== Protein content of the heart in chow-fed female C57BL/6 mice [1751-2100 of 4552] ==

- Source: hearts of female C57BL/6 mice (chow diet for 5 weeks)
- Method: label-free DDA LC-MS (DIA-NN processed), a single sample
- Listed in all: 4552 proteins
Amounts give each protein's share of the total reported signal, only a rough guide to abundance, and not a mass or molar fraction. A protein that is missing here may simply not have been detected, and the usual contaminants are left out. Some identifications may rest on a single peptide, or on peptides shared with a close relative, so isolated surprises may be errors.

Apoc3 (Apolipoprotein C-III): 1.9 ppm; Sypl1 (Synaptophysin-like protein 1): 1.9 ppm; Tpr (Nucleoprotein TPR): 1.9 ppm; Prph (Peripherin): 1.9 ppm; Cox7a2l (Cytochrome c oxidase subunit 7A2-like, mitochondrial): 1.9 ppm; Farsa (Phenylalanine--tRNA ligase alpha subunit): 1.9 ppm; Copa (Coatomer subunit alpha): 1.9 ppm; Tmem126a (Transmembrane protein 126A): 1.9 ppm; Dnajb2 (DnaJ homolog subfamily B member 2): 1.9 ppm; Vps25 (Vacuolar protein-sorting-associated protein 25): 1.9 ppm; Spryd4 (SPRY domain-containing protein 4): 1.9 ppm; Serpinb1a (Leukocyte elastase inhibitor A): 1.8 ppm; Sub1 (Activated RNA polymerase II transcriptional coactivator p15): 1.8 ppm; Clpb (Mitochondrial disaggregase): 1.8 ppm; Gps1 (COP9 signalosome complex subunit 1): 1.8 ppm; Nln (Neurolysin, mitochondrial): 1.8 ppm; Mmrn2 (Multimerin-2): 1.8 ppm; Coq10b (Coenzyme Q-binding protein COQ10 homolog B, mitochondrial): 1.8 ppm; Slc25a22 (Mitochondrial glutamate carrier 1): 1.8 ppm; Bst2 (Bone marrow stromal antigen 2): 1.8 ppm; Stub1 (E3 ubiquitin-protein ligase CHIP): 1.8 ppm; Ubac1 (Ubiquitin-associated domain-containing protein 1): 1.8 ppm; Lbh (Protein LBH): 1.8 ppm.
Cacybp (Calcyclin-binding protein): 1.8 ppm; Fdx2 (Ferredoxin-2, mitochondrial): 1.8 ppm; Agt (Angiotensinogen): 1.8 ppm; Dnlz (DNL-type zinc finger protein): 1.8 ppm; Ndufaf1 (Complex I intermediate-associated protein 30, mitochondrial): 1.8 ppm; Me2/Me3 (NAD-dependent malic enzyme, mitochondrial): 1.8 ppm; Fam210a (Protein FAM210A): 1.8 ppm; Prkaca (cAMP-dependent protein kinase catalytic subunit alpha): 1.8 ppm; Mrpl1 (Large ribosomal subunit protein uL1m): 1.8 ppm; Dync1i2 (Cytoplasmic dynein 1 intermediate chain 2): 1.8 ppm; Actr3b/Actr3 (Actin-related protein 3B): 1.8 ppm; Vldlr (Very low-density lipoprotein receptor): 1.8 ppm; Gna13 (Guanine nucleotide-binding protein subunit alpha-13): 1.8 ppm; Ap2a2 (AP-2 complex subunit alpha-2): 1.7 ppm; Bnip3 (BCL2/adenovirus E1B 19 kDa protein-interacting protein 3): 1.7 ppm; Ppp2r2a (Serine/threonine-protein phosphatase 2A 55 kDa regulatory subunit B alpha isoform): 1.7 ppm; Eif3b (Eukaryotic translation initiation factor 3 subunit B): 1.7 ppm; Hbb-bh1/Hbb-bh0 (Hemoglobin subunit beta-H1): 1.7 ppm; Urod (Uroporphyrinogen decarboxylase): 1.7 ppm; Txndc5 (Thioredoxin domain-containing protein 5): 1.7 ppm; Sec31b (Protein transport protein Sec31B): 1.7 ppm; Gk (Glycerol kinase): 1.7 ppm; Snx5 (Sorting nexin-5): 1.7 ppm.
Mtus2 (Microtubule-associated tumor suppressor candidate 2 homolog): 1.7 ppm; Tbrg4 (FAST kinase domain-containing protein 4): 1.7 ppm; Rps16 (Small ribosomal subunit protein uS9): 1.7 ppm; Rbbp9 (Serine hydrolase RBBP9): 1.7 ppm; Mrpl49 (Large ribosomal subunit protein mL49): 1.7 ppm; Dpt (Dermatopontin): 1.7 ppm; Inmt (Indolethylamine N-methyltransferase): 1.7 ppm; Ube2d3/Ube2d2b/Ube2d2 (Ubiquitin-conjugating enzyme E2 D3): 1.7 ppm; Rab25/Rab11b/Rab11a (Ras-related protein Rab-25): 1.7 ppm; Nif3l1 (NIF3-like protein 1): 1.7 ppm; Upf1 (Regulator of nonsense transcripts 1): 1.7 ppm; Lrrfip2 (Leucine-rich repeat flightless-interacting protein 2): 1.7 ppm; Adi1 (Acireductone dioxygenase): 1.7 ppm; Usp9x (Ubiquitin carboxyl-terminal hydrolase 9X): 1.7 ppm; Maip1 (m-AAA protease-interacting protein 1, mitochondrial): 1.7 ppm; Ttll12 (Tubulin--tyrosine ligase-like protein 12): 1.7 ppm; Map2k2 (Dual specificity mitogen-activated protein kinase kinase 2): 1.7 ppm; Nppa (Natriuretic peptides A): 1.7 ppm; Ostf1 (Osteoclast-stimulating factor 1): 1.7 ppm; Yars2 (Tyrosine--tRNA ligase, mitochondrial): 1.7 ppm; Fnta (Protein farnesyltransferase/geranylgeranyltransferase type-1 subunit alpha): 1.7 ppm; Pygl (Glycogen phosphorylase, liver form): 1.7 ppm; Mypn (Myopalladin): 1.6 ppm.
Khdrbs1 (KH domain-containing, RNA-binding, signal transduction-associated protein 1): 1.6 ppm; Crocc (Rootletin): 1.6 ppm; Bola2 (BolA-like protein 2): 1.6 ppm; Rab5b (Ras-related protein Rab-5B): 1.6 ppm; Tomm22 (Mitochondrial import receptor subunit TOM22 homolog): 1.6 ppm; Slc30a9 (Proton-coupled zinc antiporter SLC30A9, mitochondrial): 1.6 ppm; Wfs1 (Wolframin): 1.6 ppm; Bckdk (Branched-chain alpha-ketoacid dehydrogenase kinase): 1.6 ppm; Safb (Scaffold attachment factor B1): 1.6 ppm; Arpc5 (Actin-related protein 2/3 complex subunit 5): 1.6 ppm; Marf1 (Meiosis regulator and mRNA stability factor 1): 1.6 ppm; Iqgap1 (Ras GTPase-activating-like protein IQGAP1): 1.6 ppm; Cpq (Carboxypeptidase Q): 1.6 ppm; Eif3e (Eukaryotic translation initiation factor 3 subunit E): 1.6 ppm; Galt (Galactose-1-phosphate uridylyltransferase): 1.6 ppm; Nadk2 (NAD kinase 2, mitochondrial): 1.6 ppm; Iars1 (Isoleucine--tRNA ligase, cytoplasmic): 1.6 ppm; Tstd3 (Thiosulfate sulfurtransferase/rhodanese-like domain-containing protein 3): 1.6 ppm; Afg2a/Katnal2 (ATPase family gene 2 protein homolog A): 1.6 ppm; Nptn (Neuroplastin): 1.6 ppm; Rpl21 (Large ribosomal subunit protein eL21): 1.6 ppm; Sec31a (Protein transport protein Sec31A): 1.6 ppm; Pvalb (Parvalbumin alpha): 1.6 ppm.
Tpd52 (Tumor protein D52): 1.6 ppm; Pbxip1 (Pre-B-cell leukemia transcription factor-interacting protein 1): 1.6 ppm; Pnpt1 (Polyribonucleotide nucleotidyltransferase 1, mitochondrial): 1.6 ppm; Prorsd1 (Prolyl-tRNA synthetase associated domain-containing protein 1): 1.6 ppm; Lrrc47 (Leucine-rich repeat-containing protein 47): 1.6 ppm; Aip (AH receptor-interacting protein): 1.6 ppm; Kpna3 (Importin subunit alpha-4): 1.5 ppm; Myh1/Myh8 (Myosin-1): 1.5 ppm; Prkar2b/Prkar2a (cAMP-dependent protein kinase type II-beta regulatory subunit): 1.5 ppm; Stk39 (STE20/SPS1-related proline-alanine-rich protein kinase): 1.5 ppm; Fmc1 (Protein FMC1 homolog): 1.5 ppm; Fn3k (Fructosamine-3-kinase): 1.5 ppm; Phospho1 (Phosphoethanolamine/phosphocholine phosphatase): 1.5 ppm; Sod3 (Extracellular superoxide dismutase [Cu-Zn]): 1.5 ppm; Prune1 (Exopolyphosphatase PRUNE1): 1.5 ppm; Phyhd1 (Phytanoyl-CoA dioxygenase domain-containing protein 1): 1.5 ppm; Mat2b (Methionine adenosyltransferase 2 subunit beta): 1.5 ppm; Snrpd2 (Small nuclear ribonucleoprotein Sm D2): 1.5 ppm; Rbp4 (Retinol-binding protein 4): 1.5 ppm; Cops5 (COP9 signalosome complex subunit 5): 1.5 ppm; Nhlrc2 (NHL repeat-containing protein 2): 1.5 ppm; Hnrnpul2 (Heterogeneous nuclear ribonucleoprotein U-like protein 2): 1.5 ppm; Myg1 (MYG1 exonuclease): 1.5 ppm.
Itga1 (Integrin alpha-1): 1.5 ppm; Impa2 (Inositol monophosphatase 2): 1.5 ppm; Acad11 (Acyl-CoA dehydrogenase family member 11): 1.5 ppm; Inpp1 (Inositol polyphosphate 1-phosphatase): 1.5 ppm; Ubqln2 (Ubiquilin-2): 1.5 ppm; Mpp1 (55 kDa erythrocyte membrane protein): 1.5 ppm; Hsph1 (Heat shock protein 105 kDa): 1.5 ppm; Clic6/Clic4/Clic5 (Chloride intracellular channel protein 6): 1.5 ppm; Rpl28 (Large ribosomal subunit protein eL28): 1.5 ppm; Plaa (Phospholipase A-2-activating protein): 1.5 ppm; Trnt1 (CCA tRNA nucleotidyltransferase 1, mitochondrial): 1.5 ppm; Paip1 (Polyadenylate-binding protein-interacting protein 1): 1.5 ppm; Mrps5 (Small ribosomal subunit protein uS5m): 1.5 ppm; Snx12 (Sorting nexin-12): 1.4 ppm; Rida (2-iminobutanoate/2-iminopropanoate deaminase): 1.4 ppm; Maoa (Amine oxidase [flavin-containing] A): 1.4 ppm; Orm1 (Alpha-1-acid glycoprotein 1): 1.4 ppm; Ccar2 (Cell cycle and apoptosis regulator protein 2): 1.4 ppm; Hspb3 (Heat shock protein beta-3): 1.4 ppm; Arpc1a (Actin-related protein 2/3 complex subunit 1A): 1.4 ppm; Tcea1 (Transcription elongation factor A protein 1): 1.4 ppm; Tmed10 (Transmembrane emp24 domain-containing protein 10): 1.4 ppm; Hjv (Hemojuvelin): 1.4 ppm.
Rpl3 (Large ribosomal subunit protein uL3): 1.4 ppm; Kank2 (KN motif and ankyrin repeat domain-containing protein 2): 1.4 ppm; Pcyt2 (Ethanolamine-phosphate cytidylyltransferase): 1.4 ppm; Epn1 (Epsin-1): 1.4 ppm; Add1 (Alpha-adducin): 1.4 ppm; Atxn10 (Ataxin-10): 1.4 ppm; Srrt (Serrate RNA effector molecule homolog): 1.4 ppm; Gcat (2-amino-3-ketobutyrate coenzyme A ligase, mitochondrial): 1.4 ppm; Cd38 (ADP-ribosyl cyclase/cyclic ADP-ribose hydrolase 1): 1.4 ppm; Carhsp1 (Calcium-regulated heat stable protein 1): 1.4 ppm; Oma1 (Metalloendopeptidase OMA1, mitochondrial): 1.4 ppm; Rab35 (Ras-related protein Rab-35): 1.4 ppm; Hnrnpdl (Heterogeneous nuclear ribonucleoprotein D-like): 1.4 ppm; Capza1 (F-actin-capping protein subunit alpha-1): 1.4 ppm; Rap1gds1 (Rap1 GTPase-GDP dissociation stimulator 1): 1.4 ppm; Dazap1 (DAZ-associated protein 1): 1.4 ppm; Arhgdib (Rho GDP-dissociation inhibitor 2): 1.4 ppm; Lamtor1 (Ragulator complex protein LAMTOR1): 1.4 ppm; Grcc10 (Protein C10): 1.4 ppm; Trim28 (Transcription intermediary factor 1-beta): 1.4 ppm; Sumo2 (Small ubiquitin-related modifier 2): 1.4 ppm; Tmem38a (Trimeric intracellular cation channel type A): 1.4 ppm; Mrpl55 (Large ribosomal subunit protein mL55): 1.4 ppm.
Ufd1 (Ubiquitin recognition factor in ER-associated degradation protein 1): 1.4 ppm; Eif2s3x (Eukaryotic translation initiation factor 2 subunit 3, X-linked): 1.4 ppm; Esyt1 (Extended synaptotagmin-1): 1.3 ppm; Ranbp6/Ipo5 (Ran-binding protein 6): 1.3 ppm; Tfrc (Transferrin receptor protein 1): 1.3 ppm; Baz2a (Bromodomain adjacent to zinc finger domain protein 2A): 1.3 ppm; Nectin4 (Nectin-4): 1.3 ppm; Pcbp3/Pcbp2 (Poly(rC)-binding protein 3): 1.3 ppm; Spag7 (Sperm-associated antigen 7): 1.3 ppm; Psmb8 (Proteasome subunit beta type-8): 1.3 ppm; Recql5 (ATP-dependent DNA helicase Q5): 1.3 ppm; Myot (Myotilin): 1.3 ppm; Orm2/Orm1 (Alpha-1-acid glycoprotein 2): 1.3 ppm; Tinagl1 (Tubulointerstitial nephritis antigen-like): 1.3 ppm; Rabggta (Geranylgeranyl transferase type-2 subunit alpha): 1.3 ppm; Prps1 (Ribose-phosphate pyrophosphokinase 1): 1.3 ppm; Mars2 (Methionine--tRNA ligase, mitochondrial): 1.3 ppm; Rpl34 (Large ribosomal subunit protein eL34): 1.3 ppm; Gclm (Glutamate--cysteine ligase regulatory subunit): 1.3 ppm; Lsm8 (U6 snRNA-associated Sm-like protein LSm8): 1.3 ppm; Rab5a (Ras-related protein Rab-5A): 1.3 ppm; Mtm1 (Myotubularin): 1.3 ppm; Tmod4 (Tropomodulin-4): 1.3 ppm.
Pmm1/Pmm2 (Phosphomannomutase 1): 1.3 ppm; Azgp1 (Zinc-alpha-2-glycoprotein): 1.3 ppm; Serpina1c (Alpha-1-antitrypsin 1-3): 1.3 ppm; Rnaset2a/Rnaset2b (Ribonuclease T2-A): 1.3 ppm; Rbbp7 (Histone-binding protein RBBP7): 1.3 ppm; Drap1 (Dr1-associated corepressor): 1.3 ppm; Gsta2/Gsta1/Gsta3 (Glutathione S-transferase A2): 1.3 ppm; Rab39a/Rab6b/Rab6a (Ras-related protein Rab-39A): 1.3 ppm; Chmp4c/Chmp4b (Charged multivesicular body protein 4c): 1.3 ppm; Mybphl (Myosin-binding protein H-like): 1.3 ppm; Stx8 (Syntaxin-8): 1.3 ppm; Prodh (Proline dehydrogenase 1, mitochondrial): 1.3 ppm; Pycr3 (Pyrroline-5-carboxylate reductase 3): 1.2 ppm; Lnpk (Endoplasmic reticulum junction formation protein lunapark): 1.2 ppm; Trim32 (E3 ubiquitin-protein ligase TRIM32): 1.2 ppm; Lias (Lipoyl synthase, mitochondrial): 1.2 ppm; Coro6 (Coronin-6): 1.2 ppm; Eif1 (Eukaryotic translation initiation factor 1): 1.2 ppm; Eif6 (Eukaryotic translation initiation factor 6): 1.2 ppm; Steap4 (Metalloreductase STEAP4): 1.2 ppm; Adar (Double-stranded RNA-specific adenosine deaminase): 1.2 ppm; Akr1b7 (Aldo-keto reductase family 1 member B7): 1.2 ppm; Wbp2 (WW domain-binding protein 2): 1.2 ppm.
Ppp3ca (Protein phosphatase 3 catalytic subunit alpha): 1.2 ppm; Diablo (Diablo IAP-binding mitochondrial protein): 1.2 ppm; Ambp (Protein AMBP): 1.2 ppm; Mrps6 (Small ribosomal subunit protein bS6m): 1.2 ppm; Has1 (Hyaluronan synthase 1): 1.2 ppm; Gsk3b (Glycogen synthase kinase-3 beta): 1.2 ppm; Serpina3n (Serine protease inhibitor A3N): 1.2 ppm; Mtif2 (Translation initiation factor IF-2, mitochondrial): 1.2 ppm; Gclc (Glutamate--cysteine ligase catalytic subunit): 1.2 ppm; Gmfb (Glia maturation factor beta): 1.2 ppm; Gatb (Glutamyl-tRNA(Gln) amidotransferase subunit B, mitochondrial): 1.2 ppm; Cd81 (CD81 antigen): 1.2 ppm; Rpn2 (Dolichyl-diphosphooligosaccharide--protein glycosyltransferase subunit 2): 1.2 ppm; Cbr3 (Carbonyl reductase [NADPH] 3): 1.2 ppm; Pgm2 (Phosphopentomutase): 1.2 ppm; Ca14 (Carbonic anhydrase 14): 1.2 ppm; Btbd1 (BTB/POZ domain-containing protein 1): 1.2 ppm; F11r (Junctional adhesion molecule A): 1.2 ppm; Rdh14 (Retinol dehydrogenase 14): 1.2 ppm; Enpp4 (Bis(5'-adenosyl)-triphosphatase enpp4): 1.2 ppm; Spag9 (C-Jun-amino-terminal kinase-interacting protein 4): 1.2 ppm; Aarsd1 (Alanyl-tRNA editing protein Aarsd1): 1.1 ppm; Arl3 (ADP-ribosylation factor-like protein 3): 1.1 ppm.
Hypk (Huntingtin-interacting protein K): 1.1 ppm; Rps23 (Small ribosomal subunit protein uS12): 1.1 ppm; Bcap31 (B-cell receptor-associated protein 31): 1.1 ppm; Aimp2 (Aminoacyl tRNA synthase complex-interacting multifunctional protein 2): 1.1 ppm; Aldh1l1/Aldh1l2 (Cytosolic 10-formyltetrahydrofolate dehydrogenase): 1.1 ppm; Snx1 (Sorting nexin-1): 1.1 ppm; Cul1 (Cullin-1): 1.1 ppm; Rrad (GTP-binding protein RAD): 1.1 ppm; Postn (Periostin): 1.1 ppm; Tlr8/Opa1 (Toll-like receptor 8): 1.1 ppm; Spg7 (Mitochondrial inner membrane m-AAA protease component paraplegin): 1.1 ppm; Adck1 (AarF domain-containing protein kinase 1): 1.1 ppm; Rps29 (Small ribosomal subunit protein uS14): 1.1 ppm; Eif3i (Eukaryotic translation initiation factor 3 subunit I): 1.1 ppm; Dhrs1 (Dehydrogenase/reductase SDR family member 1): 1.1 ppm; Pitpnb/Pitpna (Phosphatidylinositol transfer protein beta isoform): 1.1 ppm; Actl6a (Actin-like protein 6A): 1.1 ppm; Map2k4 (Dual specificity mitogen-activated protein kinase kinase 4): 1.1 ppm; Gorasp2 (Golgi reassembly-stacking protein 2): 1.1 ppm; Dtna (Dystrobrevin alpha): 1.1 ppm; Slain2 (SLAIN motif-containing protein 2): 1.1 ppm; Rwdd1 (RWD domain-containing protein 1): 1.1 ppm; Pkig (cAMP-dependent protein kinase inhibitor gamma): 1.1 ppm.
Septin9 (Septin-9): 1.1 ppm; Pecam1 (Platelet endothelial cell adhesion molecule): 1.1 ppm; Mrpl34 (Large ribosomal subunit protein bL34m): 1.1 ppm; Chmp1a (Charged multivesicular body protein 1a): 1.1 ppm; Ado (2-aminoethanethiol dioxygenase): 1.1 ppm; Serpind1 (Heparin cofactor 2): 1.1 ppm; Rpl36a (Large ribosomal subunit protein eL42): 1.1 ppm; Tmx1 (Thioredoxin-related transmembrane protein 1): 1.1 ppm; Cd5l (CD5 antigen-like): 1.1 ppm; Vti1b (Vesicle transport through interaction with t-SNAREs homolog 1B): 1.1 ppm; Ctsz (Cathepsin Z): 1.1 ppm; Gapdhs (Glyceraldehyde-3-phosphate dehydrogenase, testis-specific): 1.1 ppm; Slc25a18/Slc25a22 (Mitochondrial glutamate carrier 2): 1.1 ppm; Timm29 (Mitochondrial import inner membrane translocase subunit Tim29): 1.1 ppm; Hpcal1 (Hippocalcin-like protein 1): 1.1 ppm; Huwe1 (E3 ubiquitin-protein ligase HUWE1): 1.1 ppm; Pxn (Paxillin): 1 ppm; Tmem160 (Transmembrane protein 160): 1 ppm; Dhrs7c (Dehydrogenase/reductase SDR family member 7C): 1 ppm; Pxmp2 (Peroxisomal membrane protein 2): 1 ppm; Plcd1 (1-phosphatidylinositol 4,5-bisphosphate phosphodiesterase delta-1): 1 ppm; Pdlim4 (PDZ and LIM domain protein 4): 1 ppm; Abhd16a (Phosphatidylserine lipase ABHD16A): 1 ppm.
Cul5 (Cullin-5): 1 ppm; Oxa1l (Mitochondrial inner membrane protein OXA1L): 1 ppm; Erh (Enhancer of rudimentary homolog): 1 ppm; Yme1l1 (ATP-dependent zinc metalloprotease YME1L1): 1 ppm; Mfge8 (Lactadherin): 1 ppm; Prrc2c (Protein PRRC2C): 1 ppm; Nes (Nestin): 1 ppm; Ilf3 (Interleukin enhancer-binding factor 3): 1 ppm; Sf3a3 (Splicing factor 3A subunit 3): 1 ppm; Samhd1 (Deoxynucleoside triphosphate triphosphohydrolase SAMHD1): 1 ppm; Purb (Transcriptional regulator protein Pur-beta): 1 ppm; Gpihbp1 (Glycosylphosphatidylinositol-anchored high density lipoprotein-binding protein 1): 1 ppm; Cav2 (Caveolin-2): 1 ppm; Pcsk1n (ProSAAS): 1 ppm; Flot1 (Flotillin-1): 1 ppm; Kpna4 (Importin subunit alpha-3): 1 ppm; Fars2 (Phenylalanine--tRNA ligase, mitochondrial): 1 ppm; Lipg (Endothelial lipase): 1 ppm; Cd2ap (CD2-associated protein): 1 ppm; Tmed4 (Transmembrane emp24 domain-containing protein 4): 0.99 ppm; Egln1 (Egl nine homolog 1): 0.99 ppm; Psip1/Hdgfl2/Hdgfl3/… (PC4 and SFRS1-interacting protein): 0.99 ppm; Arhgap1 (Rho GTPase-activating protein 1): 0.99 ppm.
Gpx5/Gpx3 (Epididymal secretory glutathione peroxidase): 0.99 ppm; Dcakd (Dephospho-CoA kinase domain-containing protein): 0.99 ppm; Tecrl (Trans-2,3-enoyl-CoA reductase-like): 0.99 ppm; Msi1/Msi2 (RNA-binding protein Musashi homolog 1): 0.98 ppm; Dpy30 (Protein dpy-30 homolog): 0.98 ppm; Camk1d/Camk1 (Calcium/calmodulin-dependent protein kinase type 1D): 0.98 ppm; Dap3 (Small ribosomal subunit protein mS29): 0.98 ppm; Fau (Ubiquitin-like FUBI-ribosomal protein eS30 fusion protein): 0.98 ppm; Kpna6/Kpna1 (Importin subunit alpha-7): 0.98 ppm; Mtatp6 (ATP synthase F(0) complex subunit a): 0.97 ppm; Tns2 (Tensin-2): 0.97 ppm; Jpt1 (Jupiter microtubule associated homolog 1): 0.97 ppm; Vps13c (Intermembrane lipid transfer protein VPS13C): 0.97 ppm; Chchd5 (Coiled-coil-helix-coiled-coil-helix domain-containing protein 5): 0.97 ppm; Vasp (Vasodilator-stimulated phosphoprotein): 0.97 ppm; Ufm1 (Ubiquitin-fold modifier 1): 0.97 ppm; Arhgap31 (Rho GTPase-activating protein 31): 0.96 ppm; Itpripl1 (Inositol 1,4,5-trisphosphate receptor-interacting protein-like 1): 0.96 ppm; Cacna2d2/Cacna2d1 (Voltage-dependent calcium channel subunit alpha-2/delta-2): 0.96 ppm; Mrps16 (Small ribosomal subunit protein bS16m): 0.96 ppm; Cspg4 (Chondroitin sulfate proteoglycan 4): 0.95 ppm; Coro1c (Coronin-1C): 0.95 ppm; Epb42 (Protein 4.2): 0.95 ppm.
Mpv17 (Mitochondrial inner membrane protein Mpv17): 0.95 ppm; Tnpo1 (Transportin-1): 0.95 ppm; Mcm6 (DNA replication licensing factor MCM6): 0.94 ppm; Dusp23 (Dual specificity protein phosphatase 23): 0.94 ppm; Lclat1 (Lysocardiolipin acyltransferase 1): 0.94 ppm; Uba3 (NEDD8-activating enzyme E1 catalytic subunit): 0.94 ppm; Hax1 (HCLS1-associated protein X-1): 0.94 ppm; Homer1 (Homer protein homolog 1): 0.94 ppm; Mia2 (Melanoma inhibitory activity protein 2): 0.94 ppm; Lhpp (Phospholysine phosphohistidine inorganic pyrophosphate phosphatase): 0.93 ppm; Lin7c (Protein lin-7 homolog C): 0.93 ppm; Tmx3 (Protein disulfide-isomerase TMX3): 0.93 ppm; Med1 (Mediator of RNA polymerase II transcription subunit 1): 0.93 ppm; Snap29 (Synaptosomal-associated protein 29): 0.93 ppm; Prnp (Major prion protein): 0.93 ppm; Gatc (Glutamyl-tRNA(Gln) amidotransferase subunit C, mitochondrial): 0.93 ppm; Rbm8a (RNA-binding protein 8A): 0.93 ppm; Vamp8 (Vesicle-associated membrane protein 8): 0.92 ppm; Rpl36 (Large ribosomal subunit protein eL36): 0.92 ppm; Tmod3 (Tropomodulin-3): 0.92 ppm; Nt5c (5'(3')-deoxyribonucleotidase, cytosolic type): 0.92 ppm; Tmtc3 (Protein O-mannosyl-transferase TMTC3): 0.92 ppm; Pdlim3 (PDZ and LIM domain protein 3): 0.91 ppm.
Fxr1 (RNA-binding protein FXR1): 0.91 ppm; Nudt13 (NAD(P)H pyrophosphatase NUDT13, mitochondrial): 0.91 ppm; Mapk14 (Mitogen-activated protein kinase 14): 0.9 ppm; Mrpl15 (Large ribosomal subunit protein uL15m): 0.9 ppm; Ncstn (Nicastrin): 0.9 ppm.